**Proteins co-purifying with GFP-tagged ZNF574 from human HEK293T cells**

ZNF574 is a C2H2 zinc-finger protein that turned up in a CRISPRi screen for factors that help human cells clear stalled or defective ribosome biogenesis intermediates. It sits in the nucleoplasm and nuclear speckles, like late large-subunit assembly factors such as eIF6 and NMD3. GFP-tagged ZNF574 was captured from HEK293T lysates on anti-GFP beads and released by TEV protease cleavage. Pull-downs of GFP alone served as the background control.

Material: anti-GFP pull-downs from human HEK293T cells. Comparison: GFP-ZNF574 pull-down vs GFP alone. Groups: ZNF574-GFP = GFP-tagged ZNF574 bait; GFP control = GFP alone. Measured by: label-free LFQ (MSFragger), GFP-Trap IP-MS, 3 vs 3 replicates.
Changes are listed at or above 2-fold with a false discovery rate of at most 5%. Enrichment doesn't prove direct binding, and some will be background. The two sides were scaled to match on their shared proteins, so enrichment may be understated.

Of 77 proteins tested, 59 were enriched.

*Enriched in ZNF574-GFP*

| gene | name | fold change | replicates agreeing | q |
| --- | --- | --- | --- | --- |
| HSPA1A | Heat shock 70 kDa protein 1A | 30× | 3/3 | 2e-05 |
| RPS26 | Small ribosomal subunit protein eS26 | 6.1× | 3/3 | 0.0001 |
| UBA52 | Ubiquitin-ribosomal protein eL40 fusion protein | 5.6× | 3/3 | 0.0002 |
| RPL23 | Large ribosomal subunit protein uL14 | 4.3× | 3/3 | 0.004 |
| HSPA8 | Heat shock cognate 71 kDa protein | 3.1× | 3/3 | 0.003 |
| RPS18 | Small ribosomal subunit protein uS13 | 2.3× | 3/3 | 0.003 |

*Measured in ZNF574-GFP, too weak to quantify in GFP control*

| gene name | description | replicates detected |
| --- | --- | --- |
| ZNF574 | Zinc finger protein 574 | 3/3 |
| RPL7A | Large ribosomal subunit protein eL8 | 3/3 |
| RPL6 | Large ribosomal subunit protein eL6 | 3/3 |
| RPL29 | Large ribosomal subunit protein eL29 | 3/3 |
| RPL10A | Large ribosomal subunit protein uL1 | 3/3 |
| RPL12 | Large ribosomal subunit protein uL11 | 3/3 |
| RPL15 | Large ribosomal subunit protein eL15 | 3/3 |
| RPL19 | Large ribosomal subunit protein eL19 | 3/3 |
| RPL3 | Large ribosomal subunit protein uL3 | 3/3 |
| RPS8 | Small ribosomal subunit protein eS8 | 3/3 |
| H1-4 | Histone H1.4 | 3/3 |
| RPS6 | Small ribosomal subunit protein eS6 | 3/3 |
| RPL27A | Large ribosomal subunit protein uL15 | 3/3 |
| RPL18 | Large ribosomal subunit protein eL18 | 3/3 |
| RPL27 | Large ribosomal subunit protein eL27 | 3/3 |
| RPL14 | Large ribosomal subunit protein eL14 | 3/3 |
| RPL34 | Large ribosomal subunit protein eL34 | 3/3 |
| RPL13A | Large ribosomal subunit protein uL13 | 3/3 |
| RPL30 | Large ribosomal subunit protein eL30 | 3/3 |
| RPL28 | Large ribosomal subunit protein eL28 | 3/3 |
| RPLP0 | Large ribosomal subunit protein uL10 | 3/3 |
| RPL35A | Large ribosomal subunit protein eL33 | 3/3 |
| RPL10 | Large ribosomal subunit protein uL16 | 3/3 |
| RPL5 | Large ribosomal subunit protein uL18 | 3/3 |
| RPS25 | Small ribosomal subunit protein eS25 | 3/3 |
| RPL21 | Large ribosomal subunit protein eL21 | 3/3 |
| RPS9 | Small ribosomal subunit protein uS4 | 3/3 |
| HNRNPC | Heterogeneous nuclear ribonucleoproteins C1/C2 | 3/3 |
| RPL18A | Large ribosomal subunit protein eL20 | 3/3 |
| RPL24 | Large ribosomal subunit protein eL24 | 3/3 |
| RPS14 | Small ribosomal subunit protein uS11 | 3/3 |
| RPL36A | Large ribosomal subunit protein eL42 | 3/3 |
| RPL36 | Large ribosomal subunit protein eL36 | 3/3 |
| RPL32 | Large ribosomal subunit protein eL32 | 3/3 |
| YBX1 | Y-box-binding protein 1 | 3/3 |
| PTCD3 | Small ribosomal subunit protein mS39 | 3/3 |
| RPL35 | Large ribosomal subunit protein uL29 | 3/3 |
| MRPS9 | Small ribosomal subunit protein uS9m | 3/3 |
| RPS2 | Small ribosomal subunit protein uS5 | 3/3 |
| RSL1D1 | Ribosomal L1 domain-containing protein 1 | 3/3 |
| RPL11 | Large ribosomal subunit protein uL5 | 3/3 |
| RPS3 | Small ribosomal subunit protein uS3 | 3/3 |
| HNRNPM | Heterogeneous nuclear ribonucleoprotein M | 3/3 |
| H1-2 | Histone H1.2 | 3/3 |
| THAP12 | 52 kDa repressor of the inhibitor of the protein kinase | 3/3 |
| RPL17 | Large ribosomal subunit protein uL22 | 3/3 |
| MRPS2 | Small ribosomal subunit protein uS2m | 3/3 |
| RPL26 | Large ribosomal subunit protein uL24 | 3/3 |
| MRPS27 | Small ribosomal subunit protein mS27 | 3/3 |
| TOP1 | DNA topoisomerase 1 | 3/3 |
| TRIM28 | Transcription intermediary factor 1-beta | 3/3 |
| ERAL1 | GTPase Era, mitochondrial | 3/3 |
| MRPS22 | Small ribosomal subunit protein mS22 | 3/3 |

Apart from the bait, the most enriched proteins are mostly large ribosomal subunit proteins (uL3, eL6, eL8, uL1, uL11, eL15, eL19, eL21, eL29, uL14 and eL40), together with RSL1D1, a nucleolar ribosome biogenesis factor. This fits ZNF574 engaging large-subunit particles. The Hsp70 chaperones HSPA1A and HSPA8 also score highly; they often bind overexpressed bait proteins, and a few small-subunit proteins and histone H1.4 co-purify as well.